## Plasmodium falciparum Repetitive organellar protein (ROPE)

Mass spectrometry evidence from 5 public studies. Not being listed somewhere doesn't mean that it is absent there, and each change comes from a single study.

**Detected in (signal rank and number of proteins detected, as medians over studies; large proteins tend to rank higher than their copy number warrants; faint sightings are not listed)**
gametocytes [#2300 of 4300 (1 study)]
cultured cells [#2300 of 3900 (2 studies, 2100 to 2500)]
asexual blood stage (Plasmodium falciparum with Homo sapiens) [#3400 of 5900 (1 study)]

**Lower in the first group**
Plasmodium falciparum gametocytes in cultured human red blood cells; GD1 knockout vs wild type, day 5: 1.8× (n=5)

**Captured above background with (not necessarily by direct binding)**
streptavidin pull-downs from Plasmodium falciparum PfPhIL1-BirA-GFP blood-stage parasites vs streptavidin pull-downs from Plasmodium falciparum 3D7 blood-stage parasites; PhIL1-BirA-GFP with biotin vs wild-type 3D7 with biotin: 12× (n=2)
streptavidin pull-downs from Plasmodium falciparum PfPhIL1-BirA-GFP blood-stage parasites, biotinylated peptide eluate vs streptavidin pull-downs from Plasmodium falciparum 3D7 blood-stage parasites, biotinylated peptide eluate; PhIL1-BirA-GFP with biotin vs wild-type 3D7 with biotin: 15× (n=2)
streptavidin pull-downs from PfFBXO1-TurboID Plasmodium falciparum schizonts; PfFBXO1-TurboID with biotin vs without biotin: quantified only in biotin (n=3)